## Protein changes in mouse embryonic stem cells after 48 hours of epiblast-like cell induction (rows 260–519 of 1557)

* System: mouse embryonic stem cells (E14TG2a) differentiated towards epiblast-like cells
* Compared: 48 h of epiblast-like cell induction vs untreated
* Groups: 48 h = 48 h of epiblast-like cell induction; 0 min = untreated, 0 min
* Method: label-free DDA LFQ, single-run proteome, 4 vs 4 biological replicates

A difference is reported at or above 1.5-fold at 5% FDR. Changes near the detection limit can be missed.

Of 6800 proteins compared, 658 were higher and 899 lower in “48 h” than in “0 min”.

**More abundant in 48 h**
gene,name,fold change,consistent replicates
Plcg2,"1-phosphatidylinositol 4,5-bisphosphate phosphodiesterase gamma-2",3.8x,4/4
Eef1akmt1,EEF1A lysine methyltransferase 1,3.8x,4/4
Dbf4,Protein DBF4 homolog A,3.7x,4/4
Map1a,Microtubule-associated protein 1A,3.7x,4/4
Fam111a,Serine protease FAM111A,3.7x,4/4
Tomm7,Mitochondrial import receptor subunit TOM7 homolog,3.7x,4/4
Mllt11,Protein AF1q,3.7x,4/4
Isyna1,Inositol-3-phosphate synthase 1,3.6x,4/4
Grb10,Growth factor receptor-bound protein 10,3.6x,4/4
Slc25a31,ADP/ATP translocase 4,3.6x,4/4
H2bu2/H2bc26/H2bc21,H2B.U histone 2,3.5x,4/4
Eno3,Beta-enolase,3.5x,4/4
Fads2,Acyl-CoA 6-desaturase,3.4x,4/4
Znf532,Zinc finger protein 532,3.4x,4/4
H3c2,Histone H3.2,3.4x,4/4
Trip6,Thyroid receptor-interacting protein 6,3.4x,4/4
Dhdh,"Trans-1,2-dihydrobenzene-1,2-diol dehydrogenase",3.3x,4/4
H2bc1,Histone H2B type 1-A,3.3x,4/4
Acsl4,Long-chain-fatty-acid--CoA ligase 4,3.3x,4/4
Znf423,Zinc finger protein 423,3.3x,4/4
Mea1,Male-enhanced antigen 1,3.3x,4/4
Ajuba,LIM domain-containing protein ajuba,3.3x,4/4
Atf6b,Cyclic AMP-dependent transcription factor ATF-6 beta,3.2x,2/2
Vps37b,Vacuolar protein sorting-associated protein 37B,3.2x,4/4
Timm21,Mitochondrial import inner membrane translocase subunit Tim21,3.2x,4/4
Crip2,Cysteine-rich protein 2,3.2x,4/4
Mycn,N-myc proto-oncogene protein,3.1x,4/4
Tead2,Transcriptional enhancer factor TEF-4,3.1x,4/4
Scamp1,Secretory carrier-associated membrane protein 1,3.1x,4/4
Septin6,Septin-6,3.1x,4/4
Eras,GTPase ERas,3.1x,4/4
Spta1,"Spectrin alpha chain, erythrocytic 1",3.1x,4/4
Dusp3,Dual specificity protein phosphatase 3,3.1x,4/4
Sptb,"Spectrin beta chain, erythrocytic",3.1x,4/4
Smarca1,SWI/SNF-related matrix-associated actin-dependent regulator of chromatin subfamily A member 1,3.1x,4/4
Hjurp,Holliday junction recognition protein,3x,4/4
Nlrp4f,"NACHT, LRR and PYD domains-containing protein 4F",3x,4/4
Zmynd8,"Zinc finger, MYND-type containing 8",3x,4/4
Plcd1,"1-phosphatidylinositol 4,5-bisphosphate phosphodiesterase delta-1",3x,4/4
Zcchc3,Zinc finger CCHC domain-containing protein 3,3x,4/4
Phf6,PHD finger protein 6,3x,4/4
Pak1,Serine/threonine-protein kinase PAK 1,3x,4/4
Cd276,CD276 antigen,3x,4/4
Aurkb,Aurora kinase B,3x,4/4
Ppard,Peroxisome proliferator-activated receptor delta,3x,4/4
Fam3c,Protein FAM3C,2.9x,4/4
Slfn9,Schlafen family member 9,2.9x,4/4
Lzts2,Leucine zipper putative tumor suppressor 2,2.9x,4/4
Slc7a3,Cationic amino acid transporter 3,2.9x,4/4
Cchcr1,Coiled-coil alpha-helical rod protein 1,2.9x,2/2
Pgap1,GPI inositol-deacylase,2.9x,4/4
Adk,Adenosine kinase,2.9x,4/4
Rpp25l,Ribonuclease P protein subunit p25-like protein,2.9x,4/4
Mkln1,Muskelin,2.9x,4/4
Wipi2,WD repeat domain phosphoinositide-interacting protein 2,2.9x,4/4
Trim5,Tripartite motif-containing 5,2.9x,4/4
Ssbp3,Single-stranded DNA-binding protein 3,2.9x,4/4
Hgh1,Protein HGH1 homolog,2.9x,4/4
Stk17b,Serine/threonine-protein kinase 17B,2.9x,4/4
Dmrtc1c2,DMRT-like family C1c1,2.8x,3/3
Ldb1,LIM domain-binding protein 1,2.8x,4/4
Basp1,Brain acid soluble protein 1,2.8x,4/4
Skp2,S-phase kinase-associated protein 2,2.8x,4/4
Them6,Protein THEM6,2.8x,4/4
Tbk1,Serine/threonine-protein kinase TBK1,2.7x,4/4
Pnp,Purine nucleoside phosphorylase,2.7x,4/4
Ptp4a1,Protein tyrosine phosphatase type IVA 1,2.7x,2/2
Ipo13,Importin-13,2.7x,4/4
Pdk1,"[Pyruvate dehydrogenase (acetyl-transferring)] kinase isozyme 1, mitochondrial",2.6x,4/4
Stx3,Syntaxin-3,2.6x,4/4
Tax1bp1,Tax1-binding protein 1 homolog,2.6x,4/4
F11r,Junctional adhesion molecule A,2.6x,4/4
Cdh1,Cadherin-1,2.6x,4/4
E2f4,Transcription factor E2F4,2.6x,4/4
Ppp1r1a,Protein phosphatase 1 regulatory subunit 1A,2.6x,4/4
Ydjc,Carbohydrate deacetylase,2.6x,4/4
Shroom2,Protein Shroom2,2.6x,4/4
Wdr73,Integrator complex assembly factor WDR73,2.6x,4/4
Gemin5,Gem-associated protein 5,2.6x,4/4
Jmjd1c,Probable JmjC domain-containing histone demethylation protein 2C,2.6x,4/4
Tfe3,Transcription factor E3,2.5x,4/4
Maco1,Macoilin,2.5x,4/4
Rragd,Ras-related GTP-binding protein D,2.5x,4/4
Cacna1b,Voltage-dependent N-type calcium channel subunit alpha-1B,2.5x,4/4
Znf462,Zinc finger protein 462,2.5x,4/4
Dync2i2,Cytoplasmic dynein 2 intermediate chain 2,2.5x,3/3
Hmox1,Heme oxygenase 1,2.5x,4/4
Prmt9,Protein arginine N-methyltransferase 9,2.5x,4/4
Pacsin3,Protein kinase C and casein kinase II substrate protein 3,2.5x,4/4
Gclm,Glutamate--cysteine ligase regulatory subunit,2.5x,4/4
Atad1,Outer mitochondrial transmembrane helix translocase,2.5x,4/4
Psmf1,Proteasome inhibitor PI31 subunit,2.5x,4/4
Asb6,Ankyrin repeat and SOCS box protein 6,2.5x,4/4
Kctd3,BTB/POZ domain-containing protein KCTD3,2.4x,4/4
Exo1,Exonuclease 1,2.4x,4/4
Znf185,Zinc finger protein 185,2.4x,4/4
Slc39a4,Zinc transporter ZIP4,2.4x,4/4
Map7d1,MAP7 domain-containing protein 1,2.4x,4/4
Emc8,ER membrane protein complex subunit 8,2.4x,4/4
Snx24,Sorting nexin-24,2.4x,2/2
Arpc1a,Actin-related protein 2/3 complex subunit 1A,2.4x,4/4
Marcks,Myristoylated alanine-rich C-kinase substrate,2.4x,4/4
Prmt3,Protein arginine N-methyltransferase 3,2.4x,4/4
Six4,Homeobox protein SIX4,2.4x,4/4
Map1b,Microtubule-associated protein 1B,2.4x,4/4
Akirin2,Akirin-2,2.4x,3/3
Bcar3,Breast cancer anti-estrogen resistance protein 3 homolog,2.4x,4/4
Auts2,Autism susceptibility gene 2 protein homolog,2.4x,4/4
Klhdc3,Kelch domain-containing protein 3,2.4x,4/4
Znf496,Zinc finger protein 496,2.4x,4/4
Cdc20,Cell division cycle protein 20 homolog,2.4x,4/4
Usf1,Upstream stimulatory factor 1,2.4x,4/4
Xlr5a,X-linked lymphocyte-regulated 5A,2.4x,4/4
Snx11,Sorting nexin-11,2.4x,2/2
Ube2k,Ubiquitin-conjugating enzyme E2 K,2.4x,4/4
Pfkm,"ATP-dependent 6-phosphofructokinase, muscle type",2.4x,4/4
Ibtk,Inhibitor of Bruton tyrosine kinase,2.3x,4/4
Ube2e1,Ubiquitin-conjugating enzyme E2 E1,2.3x,4/4
Braf,Serine/threonine-protein kinase B-raf,2.3x,4/4
Palm3,Paralemmin-3,2.3x,4/4
Capg,Macrophage-capping protein,2.3x,4/4
Ampd2,AMP deaminase 2,2.3x,4/4
Pten,"Phosphatidylinositol 3,4,5-trisphosphate 3-phosphatase and dual-specificity protein phosphatase PTEN",2.3x,4/4
Rab3ip,Rab-3A-interacting protein,2.3x,4/4
Tfdp1,Transcription factor Dp-1,2.3x,4/4
Bicd1,Protein bicaudal D homolog 1,2.3x,2/2
Use1,Vesicle transport protein USE1,2.3x,4/4
Usp22,Ubiquitin carboxyl-terminal hydrolase 22,2.3x,4/4
Atp1b3,Sodium/potassium-transporting ATPase subunit beta-3,2.3x,4/4
Cecr2,Chromatin remodeling regulator CECR2,2.3x,4/4

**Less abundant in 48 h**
gene,protein,fold change,consistent replicates
Tead1,Transcriptional enhancer factor TEF-1,4.7x,4/4
Cd81,CD81 antigen,4.7x,4/4
Dpp4,Dipeptidyl peptidase 4,4.6x,4/4
Nfatc2ip,NFATC2-interacting protein,4.6x,4/4
Ralb,Ras-related protein Ral-B,4.6x,4/4
Terf2ip,Telomeric repeat-binding factor 2-interacting protein 1,4.6x,4/4
Bdh1,"D-beta-hydroxybutyrate dehydrogenase, mitochondrial",4.5x,4/4
Nt5dc3,5'-nucleotidase domain-containing protein 3,4.5x,4/4
Dock1,Dedicator of cytokinesis protein 1,4.5x,4/4
Macroh2a2,Core histone macro-H2A.2,4.5x,4/4
Ephx2,Bifunctional epoxide hydrolase 2,4.4x,4/4
Dlg5,Disks large homolog 5,4.4x,4/4
Add3,Gamma-adducin,4.4x,4/4
Papss1,Bifunctional 3'-phosphoadenosine 5'-phosphosulfate synthase 1,4.4x,4/4
Ptgfrn,Prostaglandin F2 receptor negative regulator,4.4x,4/4
Slc25a20,Mitochondrial carnitine/acylcarnitine carrier protein,4.3x,4/4
Fam25a,Protein FAM25A,4.3x,4/4
Dnase2,Deoxyribonuclease-2-alpha,4.3x,3/3
Rfx2,DNA-binding protein RFX2,4.3x,2/2
Gm2a,Ganglioside GM2 activator,4.2x,4/4
Hexa,Beta-hexosaminidase subunit alpha,4.2x,4/4
Cd38,ADP-ribosyl cyclase/cyclic ADP-ribose hydrolase 1,4.2x,4/4
Mpc2,Mitochondrial pyruvate carrier 2,4.2x,2/2
Sun2,SUN domain-containing protein 2,4.1x,4/4
Amacr,Alpha-methylacyl-CoA racemase,4.1x,3/3
Cd9,CD9 antigen,4.1x,4/4
Eef2k,Eukaryotic elongation factor 2 kinase,4.1x,4/4
Ctsc,Dipeptidyl peptidase 1,4.1x,4/4
Mgmt,Methylated-DNA--protein-cysteine methyltransferase,4.1x,4/4
Itpr3,"Inositol 1,4,5-trisphosphate-gated calcium channel ITPR3",4.1x,4/4
Mroh1,Maestro heat-like repeat-containing protein family member 1,4.1x,3/3
Mreg,Melanoregulin,4x,2/2
Eea1,Early endosome antigen 1,4x,4/4
Ak4,"Adenylate kinase 4, mitochondrial",4x,4/4
Plxnb2,Plexin-B2,3.9x,4/4
Itgav,Integrin alpha-V,3.9x,4/4
Alpl,"Alkaline phosphatase, tissue-nonspecific isozyme",3.9x,4/4
Smyd2,N-lysine methyltransferase SMYD2,3.9x,4/4
Decr1,"2,4-dienoyl-CoA reductase [(3E)-enoyl-CoA-producing], mitochondrial",3.9x,4/4
Tdh,"L-threonine 3-dehydrogenase, mitochondrial",3.8x,4/4
Isoc2a,Isochorismatase domain-containing protein 2A,3.8x,4/4
Exoc6b,Exocyst complex component 6B,3.7x,4/4
Ppt1,Palmitoyl-protein thioesterase 1,3.7x,4/4
Slc7a1,High affinity cationic amino acid transporter 1,3.7x,4/4
Diaph3,Protein diaphanous homolog 3,3.7x,4/4
M1ap,Meiosis 1 arrest protein,3.6x,4/4
Llgl2,LLGL scribble cell polarity complex component 2,3.6x,4/4
Ass1,Argininosuccinate synthase,3.6x,4/4
Zscan4c,Zinc finger and SCAN domain containing protein 4C,3.5x,4/4
Brwd1,Bromodomain and WD repeat-containing protein 1,3.5x,4/4
Ostf1,Osteoclast-stimulating factor 1,3.5x,4/4
Sox2,Transcription factor SOX-2,3.5x,4/4
Acsf2,"Medium-chain acyl-CoA ligase ACSF2, mitochondrial",3.5x,4/4
Niban1,Protein Niban 1,3.5x,4/4
Aurkc,Aurora kinase C,3.5x,4/4
Lgmn,Legumain,3.5x,4/4
Gabarapl2,Gamma-aminobutyric acid receptor-associated protein-like 2,3.4x,4/4
Alox5,Polyunsaturated fatty acid 5-lipoxygenase,3.4x,2/2
Lcp1,Plastin-2,3.4x,2/2
Pgpep1,Pyroglutamyl-peptidase 1,3.4x,4/4
Hexb,Beta-hexosaminidase subunit beta,3.4x,4/4
Ddah1,"N(G),N(G)-dimethylarginine dimethylaminohydrolase 1",3.4x,4/4
Lima1,LIM domain and actin-binding protein 1,3.4x,4/4
Cox7a1,"Cytochrome c oxidase subunit 7A1, mitochondrial",3.4x,3/3
Pgm2,Phosphopentomutase,3.3x,4/4
Zbtb10,Zinc finger and BTB domain containing 10,3.3x,3/3
Ticrr,Treslin,3.3x,4/4
Psap,Prosaposin,3.3x,4/4
Neu1,Sialidase-1,3.3x,2/2
Acot13,Acyl-coenzyme A thioesterase 13,3.3x,4/4
Ctsl,Procathepsin L,3.3x,4/4
Gstm3,Glutathione S-transferase Mu 3,3.3x,4/4
Myof,Myoferlin,3.3x,4/4
Nhsl3,NHS-like protein 3,3.3x,4/4
Flot1,Flotillin-1,3.3x,3/3
Ahnak,AHNAK nucleoprotein,3.2x,4/4
Esyt1,Extended synaptotagmin-1,3.2x,4/4
Ppic,Peptidyl-prolyl cis-trans isomerase C,3.2x,4/4
Kdm1b,Lysine-specific histone demethylase 1B,3.2x,4/4
H1-0,Histone H1.0,3.2x,4/4
Ctsb,Cathepsin B,3.2x,4/4
Hspa2,Heat shock-related 70 kDa protein 2,3.2x,4/4
Dclk2,Serine/threonine-protein kinase DCLK2,3.2x,4/4
Macrod1,ADP-ribose glycohydrolase MACROD1,3.2x,2/2
Ripk3,Receptor-interacting serine/threonine-protein kinase 3,3.2x,4/4
Aamdc,Mth938 domain-containing protein,3.2x,4/4
Tgm2,Protein-glutamine gamma-glutamyltransferase 2,3.2x,2/2
Sel1l,Protein sel-1 homolog 1,3.2x,4/4
Gss,Glutathione synthetase,3.2x,4/4
Anxa5,Annexin A5,3.1x,4/4
Ptdss1,Phosphatidylserine synthase 1,3.1x,3/3
Atad2b,"ATPase family, AAA domain containing 2B",3.1x,4/4
Zfp292,Zinc finger protein 292,3.1x,4/4
Bicral,BRD4-interacting chromatin-remodeling complex-associated protein-like,3.1x,4/4
Ksr1,Kinase suppressor of Ras 1,3.1x,4/4
Fryl,FRY like transcription coactivator,3.1x,4/4
Jup,Junction plakoglobin,3.1x,4/4
Baiap2,BAR/IMD domain-containing adapter protein 2,3.1x,4/4
Slc12a7,Solute carrier family 12 member 7,3x,4/4
Mtmr12,Myotubularin-related protein 12,3x,4/4
Slc44a1,Choline transporter-like protein 1,3x,4/4
Garem1,GRB2-associated and regulator of MAPK protein,3x,4/4
Fnip1,Folliculin-interacting protein 1,3x,2/2
Phf11,PHD finger protein 11,3x,4/4
Nceh1,Neutral cholesterol ester hydrolase 1,3x,4/4
Zswim3,Zinc finger SWIM domain-containing protein 3,3x,3/3
Bcl2l14,Apoptosis facilitator Bcl-2-like protein 14,3x,4/4
Dhrs1,Dehydrogenase/reductase SDR family member 1,3x,3/3
Rab5b,Ras-related protein Rab-5B,3x,4/4
Mybl2,Myb-related protein B,2.9x,4/4
Adat2,tRNA-specific adenosine deaminase 2,2.9x,4/4
Dock6,Dedicator of cytokinesis protein 6,2.9x,4/4
Lap3,Cytosol aminopeptidase,2.9x,4/4
Pla2g15,Lysosomal phospholipase A and acyltransferase,2.9x,4/4
Ttc38,Tetratricopeptide repeat protein 38,2.9x,2/2
Pkp4,Plakophilin-4,2.9x,4/4
Dmtn,Dematin,2.9x,3/3
Tsc22d1,TSC22 domain family protein 1,2.9x,4/4
Idh2,"Isocitrate dehydrogenase [NADP], mitochondrial",2.9x,4/4
Rcn1,Reticulocalbin-1,2.9x,4/4
Tef,Thyrotroph embryonic factor,2.9x,2/2
Etv5,ETS translocation variant 5,2.9x,4/4
Slc6a8,Sodium- and chloride-dependent creatine transporter 1,2.9x,3/3
Arl15,ADP-ribosylation factor-like protein 15,2.9x,4/4
Ebp,"3-beta-hydroxysteroid-Delta(8),Delta(7)-isomerase",2.8x,4/4
Kank2,KN motif and ankyrin repeat domain-containing protein 2,2.8x,4/4
Pdcd4,Programmed cell death protein 4,2.8x,4/4
Stat2,Signal transducer and activator of transcription 2,2.8x,4/4
Dpysl2,Dihydropyrimidinase-related protein 2,2.8x,4/4
Kiaa2013,Uncharacterized protein KIAA2013,2.8x,4/4